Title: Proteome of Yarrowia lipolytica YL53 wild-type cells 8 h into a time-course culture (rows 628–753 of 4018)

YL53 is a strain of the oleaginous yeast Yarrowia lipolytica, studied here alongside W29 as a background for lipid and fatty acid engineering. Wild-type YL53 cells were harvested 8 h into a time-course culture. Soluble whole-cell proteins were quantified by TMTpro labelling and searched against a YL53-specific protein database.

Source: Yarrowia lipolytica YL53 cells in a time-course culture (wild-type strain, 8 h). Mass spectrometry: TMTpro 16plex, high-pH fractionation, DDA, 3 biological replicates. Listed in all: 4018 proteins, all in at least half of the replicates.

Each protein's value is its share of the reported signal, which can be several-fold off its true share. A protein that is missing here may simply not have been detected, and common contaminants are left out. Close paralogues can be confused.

YALI_CBS10739_C011450.1 (Note:Similar to GOR1 Glyoxylate reductase 1 (Saccharomyces cerevisiae (strain ATCC 204508 / S288c))): 0.043%; YALI_CBS10739_F004690.1 (Note:Similar to FES1 Hsp70 nucleotide exchange factor FES1 (Yarrowia lipolytica (strain CLIB 122 / E 150))): 0.043%; YALI_CBS10739_D011360.1 (Note:Similar to hmgA Homogentisate 1,2-dioxygenase hmgA (Aspergillus fumigatus (strain ATCC MYA-4609 / CBS 101355 / FGSC A1100 / Af293))): 0.043%; YALI_CBS10739_E005790.1 (Note:Similar to VAC8 Vacuolar protein 8 (Yarrowia lipolytica (strain CLIB 122 / E 150))): 0.043%; YALI_CBS10739_E008100.1 (Note:Similar to rps2602 Small ribosomal subunit protein eS26B (Schizosaccharomyces pombe (strain 972 / ATCC 24843))): 0.043%; YALI_CBS10739_C002950.1 (Note:Similar to SPAC521.03 NADP-dependent 3-hydroxy acid dehydrogenase (Schizosaccharomyces pombe (strain 972 / ATCC 24843))): 0.043%; YALI_CBS10739_C002850.1 (Note:Similar to hisHF Imidazole glycerol phosphate synthase hisHF (Emericella nidulans (strain FGSC A4 / ATCC 38163 / CBS 112.46 / NRRL 194 / M139))): 0.043%; YALI_CBS10739_D003570.1 (Note:Similar to Bckdha 2-oxoisovalerate dehydrogenase subunit alpha, mitochondrial (Mus musculus)): 0.043%; nugm (Note:Similar to ALI1 NADH dehydrogenase [ubiquinone] iron-sulfur protein 3, mitochondrial (Candida albicans (strain SC5314 / ATCC MYA-2876))): 0.043%; YALI_CBS10739_E013840.1 (Note:Similar to SPF1 Endoplasmic reticulum transmembrane helix translocase (Saccharomyces cerevisiae (strain ATCC 204508 / S288c))): 0.043%; YALI_CBS10739_F000860.1 (Note:Similar to plr1 Pyridoxal reductase (Schizosaccharomyces pombe (strain 972 / ATCC 24843))): 0.043%; YALI_CBS10739_F002510.1 (Note:Similar to CYS3 Cystathionine gamma-lyase (Saccharomyces cerevisiae (strain ATCC 204508 / S288c))): 0.043%; YALI_CBS10739_A001090.1 (Note:Similar to SR45A Serine/arginine-rich splicing factor SR45a (Arabidopsis thaliana)): 0.043%.
PEX19 (Note:Similar to prx-19 Putative peroxisomal biogenesis factor 19 (Caenorhabditis elegans)): 0.043%; MZM1 (Note:Similar to MZM1 Mitochondrial zinc maintenance protein 1, mitochondrial (Yarrowia lipolytica (strain CLIB 122 / E 150))): 0.043%; YALI_CBS10739_F005140.1 (Note:Similar to DJP1 DnaJ-like protein 1 (Saccharomyces cerevisiae (strain ATCC 204508 / S288c))): 0.043%; YALI_CBS10739_E000270.1 (Note:Similar to MET14 Adenylyl-sulfate kinase (Saccharomyces bayanus)): 0.043%; YALI_CBS10739_E014190.1 (Note:Similar to ZPR1 Zinc finger chaperone ZPR1 (Saccharomyces cerevisiae (strain ATCC 204508 / S288c))): 0.043%; END3 (Note:Similar to END3 Actin cytoskeleton-regulatory complex protein END3 (Yarrowia lipolytica (strain CLIB 122 / E 150))): 0.043%; YALI_CBS10739_D002810.1 (Note:Similar to glo2 Probable hydroxyacylglutathione hydrolase glo2 (Schizosaccharomyces pombe (strain 972 / ATCC 24843))): 0.043%; YALI_CBS10739_C003540.1 (Note:Similar to mmgB Probable 3-hydroxybutyryl-CoA dehydrogenase (Bacillus subtilis (strain 168))): 0.043%; RRF1 (Note:Similar to RRF1 Ribosome-recycling factor, mitochondrial (Yarrowia lipolytica (strain CLIB 122 / E 150))): 0.042%; YALI_CBS10739_E012360.1 (Note:Similar to RRP5 rRNA biogenesis protein RRP5 (Saccharomyces cerevisiae (strain ATCC 204508 / S288c))): 0.042%; MGF1 (Note:Similar to StuA Cell pattern formation-associated protein StuA (Gibberella moniliformis (strain M3125 / FGSC 7600))): 0.042%; YALI_CBS10739_E008410.1 (Note:Similar to BDF1 Bromodomain-containing factor 1 (Saccharomyces cerevisiae (strain ATCC 204508 / S288c))): 0.042%; YALI_CBS10739_E000210.1 (Note:Similar to GCV3 Glycine cleavage system H protein, mitochondrial (Saccharomyces cerevisiae (strain ATCC 204508 / S288c))): 0.042%.
YALI_CBS10739_C004020.1 (Note:Protein of unknown function): 0.042%; MAP2 (Note:Similar to MAP2 Methionine aminopeptidase 2 (Yarrowia lipolytica (strain CLIB 122 / E 150))): 0.042%; YALI_CBS10739_C004390.1 (Note:Similar to VTC4 Vacuolar transporter chaperone complex subunit 4 (Saccharomyces cerevisiae (strain ATCC 204508 / S288c))): 0.042%; nuhm: 0.042%; YALI_CBS10739_F004670.1 (Note:Protein of unknown function): 0.042%; YALI_CBS10739_E003830.1 (Note:Protein of unknown function): 0.042%; YALI_CBS10739_A000980.1 (Note:Similar to NUO2 NADH-ubiquinone oxidoreductase subunit NUO2 (Candida albicans (strain SC5314 / ATCC MYA-2876))): 0.042%; YALI_CBS10739_C002190.1 (Note:Similar to INH1 F(1)-ATPase inhibitor IF(1), mitochondrial (Saccharomyces cerevisiae (strain ATCC 204508 / S288c))): 0.042%; CBR1 (Note:Similar to CBR1 NADH-cytochrome b5 reductase 1 (Yarrowia lipolytica (strain CLIB 122 / E 150))): 0.041%; YALI_CBS10739_A000530.1 (Note:Similar to nuo14.8 NADH-ubiquinone oxidoreductase 14.8 kDa subunit (Neurospora crassa (strain ATCC 24698 / 74-OR23-1A / CBS 708.71 / DSM 1257 / FGSC 987))): 0.041%; YALI_CBS10739_B000370.1 (Note:Similar to NOG1 Nucleolar GTP-binding protein 1 (Eremothecium gossypii (strain ATCC 10895 / CBS 109.51 / FGSC 9923 / NRRL Y-1056))): 0.041%; SDS23 (Note:Similar to SDS23 Protein SDS23 (Yarrowia lipolytica (strain CLIB 122 / E 150))): 0.041%; YALI_CBS10739_B001320.1 (Note:Similar to TFS1 Carboxypeptidase Y inhibitor (Saccharomyces cerevisiae (strain ATCC 204508 / S288c))): 0.041%.
YALI_CBS10739_D004320.1 (Note:Similar to pcn1 Proliferating cell nuclear antigen (Schizosaccharomyces pombe (strain 972 / ATCC 24843))): 0.041%; YALI_CBS10739_B002870.1 (Note:Similar to GGC1 Mitochondrial GTP/GDP carrier protein 1 (Saccharomyces cerevisiae (strain ATCC 204508 / S288c))): 0.041%; LIA1 (Note:Similar to LIA1 Deoxyhypusine hydroxylase (Yarrowia lipolytica (strain CLIB 122 / E 150))): 0.041%; YALI_CBS10739_E008390.1 (Note:Similar to YML6 Large ribosomal subunit protein uL4m (Saccharomyces cerevisiae (strain ATCC 204508 / S288c))): 0.041%; YALI_CBS10739_F007810.1 (Note:Similar to HEM15 Ferrochelatase, mitochondrial (Saccharomyces cerevisiae (strain ATCC 204508 / S288c))): 0.041%; YALI_CBS10739_E001110.1 (Note:Similar to HYR1 Glutathione peroxidase-like peroxiredoxin HYR1 (Saccharomyces cerevisiae (strain ATCC 204508 / S288c))): 0.041%; YALI_CBS10739_C007780.1 (Note:Similar to ARB_00147 Calnexin homolog ARB_00147 (Arthroderma benhamiae (strain ATCC MYA-4681 / CBS 112371))): 0.041%; YALI_CBS10739_E003050.1 (Note:Protein of unknown function): 0.041%; YALI_CBS10739_F000500.1 (Note:Similar to SEY1 Protein SEY1 (Yarrowia lipolytica (strain CLIB 122 / E 150))): 0.041%; YALI_CBS10739_E003860.1 (Note:Similar to tfs1 Transcription elongation factor S-II (Schizosaccharomyces pombe (strain 972 / ATCC 24843))): 0.041%; YALI_CBS10739_E011830.1 (Note:Similar to YALI0E28963g Adenylosuccinate synthetase (Yarrowia lipolytica (strain CLIB 122 / E 150))): 0.041%; YALI_CBS10739_E002580.1 (Note:Similar to ERG20 Farnesyl pyrophosphate synthase (Saccharomyces cerevisiae (strain ATCC 204508 / S288c))): 0.041%; YALI_CBS10739_F005020.1 (Note:Protein of unknown function): 0.041%.
RVB2 (Note:Similar to RVB2 RuvB-like helicase 2 (Yarrowia lipolytica (strain CLIB 122 / E 150))): 0.041%; YALI_CBS10739_F002950.1 (Note:Protein of unknown function): 0.041%; YALI_CBS10739_B001110.1 (Note:Similar to dapB Probable dipeptidyl-aminopeptidase B (Emericella nidulans (strain FGSC A4 / ATCC 38163 / CBS 112.46 / NRRL 194 / M139))): 0.04%; YALI_CBS10739_E013900.1 (Note:Similar to MYCGRDRAFT_76805 Enoyl-CoA isomerase/hydratase MYCGRDRAFT_76805 (Zymoseptoria tritici (strain CBS 115943 / IPO323))): 0.04%; YALI_CBS10739_F009180.1 (Note:Similar to SPE3 Spermidine synthase SPE3 (Saccharomyces cerevisiae (strain ATCC 204508 / S288c))): 0.04%; AIM34 (Note:Similar to AIM34 Altered inheritance of mitochondria protein 34, mitochondrial (Yarrowia lipolytica (strain CLIB 122 / E 150))): 0.04%; YALI_CBS10739_A006060.1 (Note:Similar to SCO3486 3,6-anhydro-alpha-L-galactose dehydrogenase (Streptomyces coelicolor (strain ATCC BAA-471 / A3(2) / M145))): 0.04%; YALI_CBS10739_E010360.1 (Note:Similar to Putative peroxiredoxin (Fragment) (Malassezia furfur)): 0.04%; YALI_CBS10739_E017330.1 (Note:Protein of unknown function): 0.04%; YlCPR1 (Note:Similar to cprA NADPH--cytochrome P450 reductase (Aspergillus fumigatus (strain ATCC MYA-4609 / CBS 101355 / FGSC A1100 / Af293))): 0.04%; YALI_CBS10739_E001690.1 (Note:Protein of unknown function): 0.04%; YALI_CBS10739_E013480.1 (Note:Similar to TIF11 Eukaryotic translation initiation factor 1A (Saccharomyces cerevisiae (strain ATCC 204508 / S288c))): 0.04%; YALI_CBS10739_C008710.1 (Note:Similar to ADE4 Amidophosphoribosyltransferase (Lachancea kluyveri)): 0.04%.
YALI_CBS10739_D004560.1 (Note:Similar to TRP3 Multifunctional tryptophan biosynthesis protein (Saccharomyces cerevisiae (strain ATCC 204508 / S288c))): 0.04%; YALI_CBS10739_C000560.1 (Note:Similar to STH1 Nuclear protein STH1/NPS1 (Saccharomyces cerevisiae (strain ATCC 204508 / S288c))): 0.04%; YALI_CBS10739_D010700.1 (Note:Similar to TOP1 DNA topoisomerase 1 (Candida albicans)): 0.04%; YALI_CBS10739_D007930.1 (Note:Protein of unknown function): 0.04%; YALI_CBS10739_D011310.1 (Note:Similar to ptf1 Pdp3-interacting factor 1 (Schizosaccharomyces pombe (strain 972 / ATCC 24843))): 0.04%; YALI_CBS10739_E006130.1 (Note:Similar to SHP1 UBX domain-containing protein 1 (Saccharomyces cerevisiae (strain ATCC 204508 / S288c))): 0.04%; YALI_CBS10739_E016740.1 (Note:Similar to DDB_G0275025 Putative protein disulfide-isomerase DDB_G0275025 (Dictyostelium discoideum)): 0.04%; YALI_CBS10739_F002360.1 (Note:Similar to RPL21B Large ribosomal subunit protein eL21B (Saccharomyces cerevisiae (strain ATCC 204508 / S288c))): 0.039%; YALI_CBS10739_D005070.1 (Note:Similar to MRPL2 Large ribosomal subunit protein bL27m (Yarrowia lipolytica (strain CLIB 122 / E 150))): 0.039%; YALI_CBS10739_D006130.1 (Note:Similar to YDR109C D-ribulokinase YDR109C (Saccharomyces cerevisiae (strain ATCC 204508 / S288c))): 0.039%; BNA1 (Note:Similar to BNA1 3-hydroxyanthranilate 3,4-dioxygenase (Yarrowia lipolytica (strain CLIB 122 / E 150))): 0.039%; YALI_CBS10739_D000130.1 (Note:Similar to SPBC16E9.02c CUE domain-containing protein 5 (Schizosaccharomyces pombe (strain 972 / ATCC 24843))): 0.039%; YALI_CBS10739_A005990.1 (Note:Similar to PRO1 Glutamate 5-kinase (Saccharomyces cerevisiae (strain ATCC 204508 / S288c))): 0.039%.
YALI_CBS10739_E009520.1: 0.039%; YALI_CBS10739_E005280.1 (Note:Protein of unknown function): 0.039%; YALI_CBS10739_E007590.1 (Note:Similar to CDC37 Hsp90 co-chaperone Cdc37 (Candida albicans (strain SC5314 / ATCC MYA-2876))): 0.039%; YALI_CBS10739_E007660.1 (Note:Similar to MAE1 NAD-dependent malic enzyme, mitochondrial (Saccharomyces cerevisiae (strain ATCC 204508 / S288c))): 0.039%; YALI_CBS10739_C004230.1 (Note:Similar to APE1 Vacuolar aminopeptidase 1 (Saccharomyces cerevisiae (strain ATCC 204508 / S288c))): 0.039%; YALI_CBS10739_E005090.1 (Note:Similar to kap123 Probable importin subunit beta-4 (Schizosaccharomyces pombe (strain 972 / ATCC 24843))): 0.039%; URA6 (Note:Similar to URA6 Uridylate kinase (Saccharomyces cerevisiae (strain ATCC 204508 / S288c))): 0.039%; YALI_CBS10739_D005520.1 (Note:Similar to SPCC794.11c ENTH domain-containing protein C794.11c (Schizosaccharomyces pombe (strain 972 / ATCC 24843))): 0.039%; YALI_CBS10739_E006590.1 (Note:Similar to PLB1 Lysophospholipase 1 (Candida glabrata (strain ATCC 2001 / BCRC 20586 / JCM 3761 / NBRC 0622 / NRRL Y-65 / CBS 138))): 0.039%; YALI_CBS10739_E008350.1 (Note:Similar to 4CL1 4-coumarate--CoA ligase 1 (Solanum tuberosum)): 0.039%; YALI_CBS10739_A000850.1 (Note:Similar to OSH6 Oxysterol-binding protein homolog 6 (Saccharomyces cerevisiae (strain ATCC 204508 / S288c))): 0.039%; YALI_CBS10739_D003640.1 (Note:Similar to YDR541C Putative uncharacterized oxidoreductase YDR541C (Saccharomyces cerevisiae (strain ATCC 204508 / S288c))): 0.039%; YALI_CBS10739_E011440.1 (Note:Similar to STT4 Phosphatidylinositol 4-kinase STT4 (Saccharomyces cerevisiae (strain ATCC 204508 / S288c))): 0.039%.
YALI_CBS10739_C009640.1 (Note:Similar to arc1 Actin-related protein 2/3 complex subunit 1 (Schizosaccharomyces pombe (strain 972 / ATCC 24843))): 0.039%; GLC3 (Note:Similar to GLC3 1,4-alpha-glucan-branching enzyme (Yarrowia lipolytica (strain CLIB 122 / E 150))): 0.038%; YALI_CBS10739_B004720.2 (Note:Protein of unknown function): 0.038%; ATP19 (Note:Similar to ATP19 ATP synthase subunit K, mitochondrial (Yarrowia lipolytica (strain CLIB 122 / E 150))): 0.038%; YALI_CBS10739_E002450.1 (Note:Similar to YALI0E05467g Probable thiopurine S-methyltransferase (Yarrowia lipolytica (strain CLIB 122 / E 150))): 0.038%; YALI_CBS10739_A001060.1 (Note:Similar to RIP1 Cytochrome b-c1 complex subunit Rieske, mitochondrial (Candida albicans (strain SC5314 / ATCC MYA-2876))): 0.038%; SAC1 (Note:Similar to SAC1 Phosphatidylinositol-3-phosphatase SAC1 (Saccharomyces cerevisiae (strain ATCC 204508 / S288c))): 0.038%; YALI_CBS10739_C008570.1 (Note:Protein of unknown function): 0.038%; SVF1 (Note:Similar to SVF1 Ceramide-binding protein SVF1 (Yarrowia lipolytica (strain CLIB 122 / E 150))): 0.038%; YALI_CBS10739_F008650.1 (Note:Similar to RPL33B Large ribosomal subunit protein eL33B (Saccharomyces cerevisiae (strain ATCC 204508 / S288c))): 0.038%; YALI_CBS10739_E010240.1 (Note:Similar to MRPL17 Large ribosomal subunit protein mL46 (Saccharomyces cerevisiae (strain ATCC 204508 / S288c))): 0.038%; YALI_CBS10739_C005430.1 (Note:Similar to PFY1 Profilin (Candida albicans)): 0.038%; YALI_CBS10739_E007430.1: 0.038%.
URA3 (Note:Similar to URA3 Orotidine 5'-phosphate decarboxylase (Yarrowia lipolytica (strain CLIB 122 / E 150))): 0.038%; YALI_CBS10739_D009740.1 (Note:Similar to Dbt Lipoamide acyltransferase component of branched-chain alpha-keto acid dehydrogenase complex, mitochondrial (Mus musculus)): 0.037%; YALI_CBS10739_C010930.1 (Note:Similar to YALI0B20570g KNR4/SMI1 homolog (Yarrowia lipolytica (strain CLIB 122 / E 150))): 0.037%; SEC23 (Note:Similar to SEC23 Protein transport protein SEC23 (Yarrowia lipolytica (strain CLIB 122 / E 150))): 0.037%; YALI_CBS10739_F006680.1 (Note:Similar to SWI3 SWI/SNF complex subunit SWI3 (Saccharomyces cerevisiae (strain ATCC 204508 / S288c))): 0.037%; coq6 (Note:Similar to COQ6 Ubiquinone biosynthesis monooxygenase COQ6, mitochondrial (Saccharomyces cerevisiae (strain ATCC 204508 / S288c))): 0.037%; YALI_CBS10739_E011890.1 (Note:Protein of unknown function): 0.037%; YALI_CBS10739_E009560.1 (Note:Similar to SSO1 Protein SSO1 (Saccharomyces cerevisiae (strain ATCC 204508 / S288c))): 0.037%; YALI_CBS10739_E003630.1 (Note:Similar to PET123 Small ribosomal subunit protein mS26 (Saccharomyces cerevisiae (strain ATCC 204508 / S288c))): 0.037%; GPD1 (Note:Similar to GPD1 Glycerol-3-phosphate dehydrogenase): 0.037%; YALI_CBS10739_D001190.1 (Note:Similar to MIC19 MICOS complex subunit MIC19 (Saccharomyces cerevisiae (strain ATCC 204508 / S288c))): 0.037%; YALI_CBS10739_E006690.1 (Note:Similar to UTP5 U3 small nucleolar RNA-associated protein 5 (Saccharomyces cerevisiae (strain ATCC 204508 / S288c))): 0.037%; YALI_CBS10739_C012080.1 (Note:Similar to PBP1 PAB1-binding protein 1 (Saccharomyces cerevisiae (strain ATCC 204508 / S288c))): 0.037%.
YALI_CBS10739_F001030.1 (Note:Similar to USO1 Intracellular protein transport protein USO1 (Saccharomyces cerevisiae (strain ATCC 204508 / S288c))): 0.037%; POX3 (Note:Similar to POX3 Acyl-coenzyme A oxidase 3 (Yarrowia lipolytica (strain CLIB 122 / E 150))): 0.037%; YALI_CBS10739_B005140.1 (Note:Similar to pmp20 Peroxisomal membrane associated protein 20 (Schizosaccharomyces pombe (strain 972 / ATCC 24843))): 0.037%; YALI_CBS10739_D007620.1 (Note:Similar to MIC10 MICOS complex subunit MIC10 (Eremothecium gossypii (strain ATCC 10895 / CBS 109.51 / FGSC 9923 / NRRL Y-1056))): 0.037%; YALI_CBS10739_B003660.1 (Note:Similar to dtxS4 L-aspartate decarboxylase dtxS4 (Metarhizium robertsii (strain ARSEF 23 / ATCC MYA-3075))): 0.037%; YALI_CBS10739_C008690.1 (Note:Similar to cpr-c1 NADPH-dependent conjugated polyketone reductase C1 (Candida parapsilosis)): 0.037%; YALI_CBS10739_D002860.1 (Note:Similar to YMR099C Glucose-6-phosphate 1-epimerase (Saccharomyces cerevisiae (strain ATCC 204508 / S288c))): 0.037%; YALI_CBS10739_D006950.1 (Note:Similar to RPT6 26S proteasome regulatory subunit 8 homolog (Saccharomyces cerevisiae (strain ATCC 204508 / S288c))): 0.037%; ATP20 (Note:Similar to ATP20 ATP synthase subunit g, mitochondrial (Yarrowia lipolytica (strain CLIB 122 / E 150))): 0.037%.